**H2BC17 – Histone H2B type 1-O in Homo sapiens**

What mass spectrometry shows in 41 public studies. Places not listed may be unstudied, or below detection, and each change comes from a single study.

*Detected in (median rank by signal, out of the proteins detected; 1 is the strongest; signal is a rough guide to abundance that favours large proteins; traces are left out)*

pluripotent stem cells [no. 8 of 5600 (1 study)]
AMO-1 cells [no. 9 of 2600 (1 study)]
proximal tubular epithelial cells [no. 14 of 6400 (1 study)]
thoracic aorta [no. 16 of 6800 (1 study)]
low-grade serous ovarian carcinoma cell lines [no. 25 of 5500 (1 study)]
MCF7-TR cells [no. 13 of 1300 (1 study)]
gingival fibroblasts (Homo sapiens with Human alphaherpesvirus 1) [no. 36 of 5200 (1 study)]
mobilized peripheral blood CD34+ cells [no. 69 of 8300 (1 study)]
frontal lobe [no. 48 of 3000 (1 study)]
leukemic stem/progenitor cells [no. 88 of 7800 (1 study)]
C-33 A cells [no. 54 of 1400 (1 study)]
olfactory bulb [no. 100 of 3300 (1 study)]
microglia [no. 150 of 7200 (1 study)]
BT-20 cells [no. 230 of 8100 (1 study)]
SiHa cells [no. 100 of 1400 (1 study)]
C-28/I2 cells [no. 180 of 3800 (1 study)]
RPMI 8226 cells [no. 160 of 1600 (1 study)]
ovarian tumor [no. 340 of 6400 (1 study)]
entorhinal cortex [no. 320 of 4800 (1 study)]
H9 embryonic stem cells [no. 320 of 4600 (1 study)]
Caki-1 cells [no. 280 of 3400 (1 study)]
MD55A3 cells [no. 420 of 7700 (1 study)]
ECRF24 cells [no. 280 of 3300 (1 study)]
Caki-2 cells [no. 300 of 3300 (1 study)]
CA1 region of hippocampus [no. 460 of 5300 (1 study)]
ACHN cells [no. 370 of 3400 (1 study)]
visceral adipose tissue [no. 300 of 2300 (1 study)]
A-498 cells [no. 390 of 3300 (1 study)]
naive pluripotent stem cells [no. 850 of 4300 (1 study)]
HepaRG cells [no. 680 of 2200 (1 study)]
perirhinal cortex [no. 1000 of 4900 (1 study)]
HEK293T cells (Homo sapiens with Human immunodeficiency virus 1) [no. 550 of 890 (1 study)]
prostate tumor xenograft [no. 770 of 1500 (1 study)]

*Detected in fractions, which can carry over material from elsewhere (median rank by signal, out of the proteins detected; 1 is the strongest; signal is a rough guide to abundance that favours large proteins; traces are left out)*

kidney organoids, extracellular matrix [no. 5 of 3500 (1 study)]
Jurkat cells, extracellular vesicles [no. 11 of 1600 (1 study)]
MDA-MB-231 cells, nucleus [no. 24 of 4600 (1 study)]
HEK293 cells, chromatin [no. 66 of 4500 (1 study)]
HEK293T cells, SDS-insoluble fraction [no. 23 of 280 (1 study)]
AMO-1 cells, cell surface [no. 81 of 3300 (1 study)]
RPMI 8226 cells, cell surface [no. 86 of 3400 (1 study)]
U2OS cells, SDS-insoluble fraction [no. 110 of 1000 (1 study)]
saliva, extracellular vesicles [no. 160 of 660 (1 study)]
MDA-MB-231 cells, cytosol [no. 690 of 4200 (1 study)]
HCT116 cells, membranes [no. 870 of 3800 (1 study)]

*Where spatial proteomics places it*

nucleus [SGBS adipocytes]

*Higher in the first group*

lymphocyte-rich hepatocellular carcinoma vs adjacent normal tissue — formalin-fixed paraffin-embedded liver tissue from patients with hepatocellular carcinoma — 1.6× (n=13)
CDS2 knockout vs control sgRNA — human SK-MEL-2 melanoma cells — 2× (n=4)

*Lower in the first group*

cortical organoids (IDMA medium) vs undifferentiated iPSCs — 10-week cortical organoids differentiated from human induced pluripotent stem cells vs human induced pluripotent stem cells (UCLiOO017-A-1 line) — quantified only in iPSC (n=3)

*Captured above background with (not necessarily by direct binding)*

anti-HA DICER IP vs anti-MYC control IP, both mock-infected — immunoprecipitates from Dicer-knockout HEK293T cells stably expressing FLAG-HA-tagged human DICER — quantified only in DICER IP mock (n=3, technical repeats)
IFNAR1-TurboID vs Lyn11-GFP-TurboID, both with IFN-α2 for 20 min — streptavidin pull-downs of biotinylated proteins from human MRC-5/hTERT lung fibroblasts expressing TurboID fusions — quantified only in IFNAR1 20 min (n=3)

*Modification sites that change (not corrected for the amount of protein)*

K6 ubiquitylation (GlyGly on lysine) (P23527): atrial fibrillation vs sinus rhythm — left atrial appendage tissue of patients undergoing cardiac valve surgery — 2× lower (n=3)
S39 phosphorylation (P23527): 10% serum (10 min) vs untreated — human HaCaT cells — 17× higher (n=4)